MGAL_10B004219 Glyceraldehyde-3-phosphate dehydrogenase in Mytilus galloprovincialis

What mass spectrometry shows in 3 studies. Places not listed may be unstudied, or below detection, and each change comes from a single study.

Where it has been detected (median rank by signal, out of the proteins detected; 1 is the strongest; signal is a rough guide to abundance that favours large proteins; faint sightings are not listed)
  gill	no. 54 of 3600 (1 study)
  hemocytes	no. 62 of 1100 (1 study)
  oocytes	no. 240 of 2700 (1 study)